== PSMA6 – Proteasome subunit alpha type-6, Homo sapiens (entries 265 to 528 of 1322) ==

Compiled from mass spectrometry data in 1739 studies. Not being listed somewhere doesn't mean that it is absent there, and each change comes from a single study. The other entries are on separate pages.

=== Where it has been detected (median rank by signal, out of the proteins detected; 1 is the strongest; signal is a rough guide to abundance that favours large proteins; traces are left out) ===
• imBMEP-A cells [#340 of 3500 (1 study)]
• CCRF-CEM cells [#350 of 3600 (1 study)]
• PNT1A cells [#420 of 5300 (1 study)]
• SIG-M5 cells [#440 of 5800 (1 study)]
• Huh-7 Lunet cells [#300 of 2700 (1 study)]
• THP-1 macrophages (Homo sapiens with Vaccinia virus) [#490 of 7200 (1 study)]
• Huh7 cells [#480 of 6900 (13 studies, middle half 400 to 680)]
• iPSC-derived neuronal cells [#510 of 7600 (1 study)]
• MelJuSo cells [#420 of 5000 (2 studies, 390 to 440)]
• HFFF-TERT fibroblasts (Homo sapiens with Vaccinia virus) [#490 of 6900 (2 studies, 280 to 700)]
• cholangiocytes [#510 of 7500 (1 study)]
• gingival epithelial cells [#200 of 1100 (1 study)]
• NCI-H838 cells [#330 of 3100 (1 study)]
• DAOY cells [#450 of 5900 (2 studies, 170 to 740)]
• intervertebral disc [#220 of 1400 (1 study)]
• HEK293T cells [#420 of 4900 (49 studies, middle half 340 to 630)]
• H1792 cells [#320 of 2900 (1 study)]
• OKF6/TERT1 cells [#380 of 4100 (1 study)]
• CHLA-266 cells [#310 of 2700 (1 study)]
• BxPC-3 cells [#320 of 2800 (4 studies, 220 to 360)]
• hTERT-BJ-5ta fibroblasts [#290 of 2300 (1 study)]
• Panc 10.05 cells [#440 of 5500 (1 study)]
• induced regulatory T cells [#350 of 3500 (1 study)]
• H4 cells [#430 of 5100 (1 study)]
• blastocyst [#460 of 5800 (1 study)]
• small airway [#310 of 2600 (1 study)]
• UPMD2 cells [#340 of 3200 (1 study)]
• EOL-1 cells [#460 of 5900 (1 study)]
• HUVEC-CS cells [#470 of 5900 (1 study)]
• germinal vesicle oocytes [#470 of 6000 (1 study)]
• pancreatic stellate cells [#310 of 2600 (2 studies, 300 to 320)]
• THP-1 cells [#400 of 4400 (19 studies, middle half 330 to 490)]
• CFPAC-1 cells [#280 of 2200 (2 studies, 260 to 300)]
• HCCLM3 cells [#460 of 5800 (1 study)]
• iPSC-derived microglia [#420 of 4800 (4 studies, 370 to 680)]
• bladder cancer cell lines [#420 of 4900 (1 study)]
• Capan-2 cells [#300 of 2400 (3 studies, 260 to 360)]
• H226 cells [#340 of 3100 (1 study)]
• H1944 cells [#310 of 2700 (1 study)]
• seminal plasma [#170 of 780 (1 study)]
• HEK293T cells (Homo sapiens with Severe acute respiratory syndrome coronavirus 2) [#440 of 5200 (1 study)]
• CD4+ T cells [#440 of 5200 (4 studies, 280 to 1500)]
• osteoblasts [#520 of 7100 (1 study)]
• mesenchymal stem cells [#420 of 4800 (4 studies, 350 to 780)]
• cortical organoids [#430 of 4800 (5 studies, 280 to 1700)]
• N/TERT keratinocytes [#420 of 4700 (1 study)]
• thymus [#340 of 3100 (1 study)]
• Huh1 cells [#470 of 5900 (2 studies, 400 to 550)]
• embryonic stem cells [#520 of 7100 (6 studies, 230 to 610)]
• upper respiratory tract swabs (Homo sapiens with Severe acute respiratory syndrome coronavirus 2) [#220 of 1200 (1 study)]
• BT-474 cells [#480 of 5800 (4 studies, 290 to 720)]
• T2 cells [#430 of 4700 (1 study)]
• BT12 cells [#300 of 2400 (1 study)]
• SUIT-2 cells [#300 of 2300 (2 studies, 230 to 370)]
• RPTEC/TERT1 cells [#360 of 3300 (2 studies, 250 to 470)]
• kidney organoids [#390 of 3800 (2 studies, 190 to 590)]
• kidney tubular epithelial cells [#600 of 9200 (1 study)]
• MOLM-13 cells [#440 of 4800 (4 studies, 120 to 960)]
• NLF cells [#380 of 3600 (1 study)]
• dermal lymphatic endothelial cells [#430 of 4600 (1 study)]
• luminal progenitor cells [#480 of 5800 (1 study)]
• Hs 766T cells [#310 of 2400 (2 studies, 300 to 310)]
• Ishikawa cells [#460 of 5400 (2 studies, 320 to 600)]
• HPDE cells [#320 of 2500 (1 study)]
• T47D cells [#410 of 4300 (8 studies, middle half 350 to 580)]
• BEAS-2B cells [#320 of 2500 (3 studies, 310 to 360)]
• OCI-AML5 cells [#490 of 5900 (1 study)]
• A549 cells (Homo sapiens with Severe acute respiratory syndrome coronavirus 2) [#400 of 4100 (4 studies, 350 to 630)]
• PL-21 cells [#480 of 5700 (1 study)]
• SUM159PT cells [#470 of 5600 (6 studies, 260 to 980)]
• HEK293A cells [#420 of 4400 (1 study)]
• dermal fibroblasts [#470 of 5300 (10 studies, middle half 390 to 650)]
• patient-derived glioblastoma cells [#410 of 4100 (1 study)]
• SK-MEL-28 cells [#540 of 7000 (2 studies, 460 to 610)]
• ventricular zone [#330 of 2600 (1 study)]
• A431/CCKBR cells [#380 of 3500 (1 study)]
• articular cartilage [#400 of 3800 (2 studies, 320 to 480)]
• red blood cells [#150 of 520 (8 studies, middle half 130 to 200)]
• ECRF24 cells [#370 of 3300 (1 study)]
• LN-18 cells [#310 of 2300 (1 study)]
• CD8+ T cells [#320 of 2400 (4 studies, 130 to 500)]
• monocytes [#350 of 2900 (4 studies, 180 to 540)]
• epithelium overlying fibroblastic foci [#330 of 2500 (1 study)]
• hepatocyte-like cells [#370 of 3300 (1 study)]
• Mono-Mac-6 cells [#510 of 6000 (1 study)]
• Calu-3 cells [#570 of 7400 (2 studies, 350 to 780)]
• iPSC-derived myoblasts [#500 of 5700 (1 study)]
• brain endothelial cells [#610 of 8500 (1 study)]
• SK-N-BE(2)-C cells [#450 of 4700 (1 study)]
• HSMM-C3 cells [#420 of 4100 (1 study)]
• KM12C cells [#540 of 6800 (1 study)]
• peripheral blood leukemia cells [#500 of 5600 (3 studies, 500 to 690)]
• stem cell-derived cardiomyocyte aggregates [#420 of 4000 (1 study)]
• NBL-S cells [#420 of 3900 (1 study)]
• microglia [#570 of 7200 (1 study)]
• gastric cancer cell lines [#580 of 7500 (1 study)]
• SK-HEP-1 cells [#400 of 3600 (1 study)]
• endothelial colony forming cells [#610 of 8300 (1 study)]
• OMM2.5 cells [#390 of 3400 (1 study)]
• SW620 cells [#480 of 5000 (6 studies, 310 to 970)]
• H292 cells [#280 of 1700 (1 study)]
• blood neutrophils [#420 of 3800 (9 studies, middle half 240 to 460)]
• 143B cells [#450 of 4500 (1 study)]
• MDA-MB-231 cells [#430 of 4100 (40 studies, middle half 310 to 580)]
• uterine fluid [#330 of 2400 (1 study)]
• Huh7 cells (Homo sapiens with SARS coronavirus) [#540 of 6500 (1 study)]
• pelvis [#500 of 5400 (1 study)]
• Calu-3 cells (Homo sapiens with Severe acute respiratory syndrome coronavirus 2) [#580 of 7400 (4 studies, 350 to 1200)]
• 2102Ep cells [#380 of 3200 (1 study)]
• LNCaP AI cells [#560 of 6700 (1 study)]
• PL45 cells [#340 of 2500 (1 study)]
• AGS cells [#500 of 5300 (3 studies, 340 to 570)]
• tear fluid and conjunctival cells [#230 of 1100 (1 study)]
• SNU-387 cells [#550 of 6300 (2 studies, 430 to 670)]
• T24 cells [#380 of 3000 (3 studies, 360 to 390)]
• BE(2)-C cells [#510 of 5400 (2 studies, 460 to 560)]
• infected red blood cells (Plasmodium falciparum with Homo sapiens) [#300 of 1900 (1 study)]
• liver endothelial cells [#630 of 8400 (1 study)]
• pancreatic tumor epithelium [#390 of 3200 (1 study)]
• sweat [#210 of 920 (2 studies, 200 to 220)]
• 2-cell embryo [#540 of 6100 (1 study)]
• PANC-1 and stellate cell co-culture [#320 of 2200 (1 study)]
• VCaP cells [#550 of 6300 (2 studies, 400 to 700)]
• iPSC-derived podocytes [#400 of 3400 (1 study)]
• Ewing sarcoma xenograft tumors (Homo sapiens with Mus musculus) [#520 of 5600 (1 study)]
• synovial fibroblasts [#440 of 4100 (2 studies, 280 to 610)]
• Flp-In T-REx 293 cells [#630 of 8300 (1 study)]
• cardiac endothelial cells [#640 of 8400 (1 study)]
• SQ20B cells [#400 of 3200 (1 study)]
• UMRC-2 cells [#340 of 2400 (1 study)]
• MO3.13 cells [#300 of 1800 (4 studies, 210 to 520)]
• HFFF-TERT fibroblasts (Homo sapiens with Human betaherpesvirus 5) [#590 of 7000 (2 studies, 470 to 710)]
• ovarian carcinoma [#470 of 4400 (1 study)]
• ovarian tumor [#600 of 7300 (3 studies, 460 to 760)]
• LUHMES cells [#480 of 4700 (2 studies, 390 to 580)]
• IMR-32 cells [#400 of 3200 (1 study)]
• WM-266-4 cells [#350 of 2500 (1 study)]
• SW1463 cells [#660 of 8600 (1 study)]
• HMEC-1 cells [#410 of 3300 (1 study)]
• skin tumor [#420 of 3500 (2 studies, 330 to 510)]
• colorectal cancer organoids [#480 of 4600 (4 studies, 110 to 1100)]
• embryoid bodies [#600 of 7200 (1 study)]
• bone marrow mesenchymal progenitor cells [#420 of 3500 (1 study)]
• MM.1S cells [#530 of 5600 (8 studies, middle half 490 to 620)]
• MRC-5 cells [#350 of 2400 (2 studies, 290 to 410)]
• striatum [#210 of 840 (1 study)]
• HEL92.1.7 cells [#540 of 5800 (1 study)]
• ascending colon [#340 of 2300 (1 study)]
• skull bone marrow [#470 of 4300 (1 study)]
• tear fluid [#350 of 2400 (7 studies, 160 to 460)]
• aortic endothelial cells [#560 of 6100 (2 studies, 500 to 620)]
• A549-ACE2 cells [#540 of 5700 (3 studies, 340 to 1000)]
• vertebral bone marrow [#200 of 760 (1 study)]
• low-density neutrophils [#410 of 3200 (1 study)]
• A549-ACE2 cells (Homo sapiens with Severe acute respiratory syndrome coronavirus 2) [#540 of 5700 (3 studies, 390 to 1000)]
• small intestine epithelium [#220 of 890 (1 study)]
• HFF-1 cells (Homo sapiens with Monkeypox virus) [#400 of 3000 (1 study)]
• colon cancer cells [#570 of 6100 (1 study)]
• bone marrow reticulocytes [#300 of 1700 (1 study)]
• anterior lens capsule [#540 of 5500 (1 study)]
• NCI-H1650 cells [#420 of 3300 (1 study)]
• endometrium [#460 of 4000 (1 study)]
• OMM2.3 cells [#420 of 3300 (1 study)]
• NB4 cells [#510 of 4900 (2 studies, 400 to 620)]
• iPSC-derived macrophages [#490 of 4500 (4 studies, 430 to 3000)]
• HFF-1 cells (Homo sapiens with Human betaherpesvirus 5) [#520 of 5100 (1 study)]
• enteroids [#580 of 6300 (1 study)]
• stem cell-derived cerebral organoids [#540 of 5600 (1 study)]
• skeletal muscle myotubes [#430 of 3400 (2 studies, 420 to 430)]
• hCMEC/D3 cells [#540 of 5500 (2 studies, 320 to 760)]
• left atrium [#530 of 5300 (1 study)]
• HCT116 cells [#520 of 5100 (34 studies, middle half 420 to 620)]
• honeycomb cyst airway [#440 of 3500 (1 study)]
• HMy2.C1R cells [#640 of 7700 (1 study)]
• MM6 cells [#560 of 5900 (1 study)]
• pericytes (Homo sapiens with Human immunodeficiency virus 1 with Severe acute respiratory syndrome coronavirus 2) [#590 of 6500 (1 study)]
• skin fibroblasts [#460 of 3900 (10 studies, middle half 340 to 600)]
• sperm [#420 of 3300 (8 studies, middle half 120 to 500)]
• iPSC-derived retinal pigment epithelium [#640 of 7600 (1 study)]
• blood outgrowth endothelial cells [#670 of 8300 (1 study)]
• frontal lobe [#400 of 3000 (1 study)]
• lung endothelial cells [#680 of 8500 (1 study)]
• HaCaT cells [#350 of 2300 (10 studies, middle half 300 to 420)]
• epidermis of skin equivalent [#450 of 3700 (1 study)]
• trophoblast stem cells [#530 of 5200 (2 studies, 470 to 600)]
• monocytes (Homo sapiens with Zika virus) [#400 of 2800 (1 study)]
• CD3+ T cells [#410 of 3100 (1 study)]
• NUGC cells [#350 of 2200 (1 study)]
• KG-1 cells [#580 of 6000 (1 study)]
• ileum [#440 of 3500 (1 study)]
• A-498 cells [#550 of 5300 (2 studies, 340 to 750)]
• cerebellar white matter [#220 of 890 (1 study)]
• ARPE-19 cells [#610 of 6600 (2 studies, 530 to 680)]
• Caco-2 cells (Homo sapiens with Severe acute respiratory syndrome coronavirus 2) [#530 of 5100 (4 studies, 330 to 780)]
• skull [#490 of 4200 (2 studies, 390 to 580)]
• KGN cells [#480 of 4100 (3 studies, 350 to 510)]
• KMS-34 cells [#510 of 4700 (1 study)]
• JeKo-1 cells [#560 of 5500 (1 study)]
• monocyte-derived macrophages [#470 of 3900 (10 studies, middle half 380 to 670)]
• H441 cells [#660 of 7600 (3 studies, 440 to 880)]
• JSQ-3 cells [#430 of 3300 (1 study)]
• bone marrow [#470 of 3800 (2 studies, 310 to 630)]
• patient-derived tumoroids [#620 of 6600 (1 study)]
• MNT-1 cells [#580 of 5800 (2 studies, 410 to 740)]
• 22Rv1 cells [#540 of 5100 (9 studies, middle half 400 to 720)]
• breast [#500 of 4200 (4 studies, 420 to 600)]
• kidney endothelial cells [#700 of 8500 (1 study)]
• C-28/I2 cells [#470 of 3800 (1 study)]
• Huh7 xenograft tumor (Homo sapiens with Mus musculus) [#510 of 4400 (1 study)]
• ABC-1 cells [#440 of 3300 (1 study)]
• osteosarcoma cells [#650 of 7100 (1 study)]
• iPSC-derived cardiac cells [#640 of 6800 (1 study)]
• fibroblasts (Homo sapiens with Murine respirovirus) [#660 of 7300 (1 study)]
• conventional CD4+ T cells [#420 of 3000 (1 study)]
• retinal pigment epithelium [#650 of 7100 (1 study)]
• dental pulp stem cells [#510 of 4400 (1 study)]
• bronchial epithelial cells [#470 of 3700 (3 studies, 390 to 640)]
• GSC456 glioblastoma stem cells [#650 of 7000 (1 study)]
• subplate [#220 of 830 (1 study)]
• tumor pericytes [#580 of 5600 (1 study)]
• U937 cells [#570 of 5400 (6 studies, 340 to 730)]
• ocular surface [#310 of 1600 (1 study)]
• NALM-6 cells [#700 of 8100 (1 study)]
• 3D intestinal model [#260 of 1100 (1 study)]
• myoblasts [#400 of 2700 (2 studies, 300 to 500)]
• HSC-6 cells [#440 of 3200 (1 study)]
• hepatic stellate cells [#630 of 6400 (1 study)]
• MKN cells [#370 of 2200 (1 study)]
• regulatory T cells [#440 of 3100 (1 study)]
• umbilical vein endothelial cells [#500 of 4100 (6 studies, 330 to 590)]
• MDA-MB-231-LM2 cells [#590 of 5600 (1 study)]
• cervical squamous cell carcinoma cells [#630 of 6300 (1 study)]
• pericytes (Homo sapiens with Severe acute respiratory syndrome coronavirus 2) [#640 of 6500 (1 study)]
• SCC-25 cells [#450 of 3300 (1 study)]
• leukocytes [#230 of 880 (1 study)]
• HPAC cells [#390 of 2400 (3 studies, 340 to 440)]
• A549-hACE2 cells (Homo sapiens with Severe acute respiratory syndrome coronavirus 2) [#650 of 6700 (1 study)]
• A549-hACE2 cells [#650 of 6700 (1 study)]
• bone marrow mesenchymal stromal cells [#550 of 4800 (2 studies, 500 to 600)]
• THP-1 macrophages [#450 of 3200 (11 studies, middle half 360 to 480)]
• spinal cord [#230 of 820 (1 study)]
• neural stem cell spheroids [#410 of 2600 (1 study)]
• endothelial cells [#410 of 2700 (2 studies, 280 to 540)]
• NT2 cells [#620 of 6100 (2 studies, 560 to 680)]
• adipose tissue mast cells [#430 of 3000 (1 study)]
• primary hepatocytes [#560 of 4900 (3 studies, 540 to 630)]
• U2OS cells [#550 of 4800 (20 studies, middle half 320 to 730)]
• bone marrow mesenchymal stem cells [#500 of 4000 (3 studies, 260 to 740)]
• UT-7 cells [#610 of 5900 (1 study)]
• Huh7 cells (Homo sapiens with Poliovirus) [#340 of 1800 (1 study)]
• umbilical cord blood [#370 of 2200 (1 study)]
• iPSC-derived cardiomyocyte differentiation culture [#530 of 4400 (1 study)]
• right atrium [#580 of 5200 (2 studies, 570 to 590)]
• HFFF2 cells (Homo sapiens with Human betaherpesvirus 5) [#660 of 6800 (1 study)]
• soleus muscle [#550 of 4700 (2 studies, 440 to 650)]
• H1688 cells [#370 of 2200 (1 study)]
• skin [#400 of 2400 (12 studies, middle half 340 to 620)]
• MCF7 and T47D cells [#690 of 7400 (1 study)]
• colon organoids [#460 of 3300 (3 studies, 330 to 610)]
• myoblasts (Homo sapiens with Zika virus) [#460 of 3300 (1 study)]
• pancreatic islets [#550 of 4700 (3 studies, 510 to 760)]
• C1R cells [#380 of 2200 (1 study)]
• dorsal subventricular zone [#220 of 770 (1 study)]
• intestinal organoid monolayers (Homo sapiens with microbial community) [#640 of 6300 (1 study)]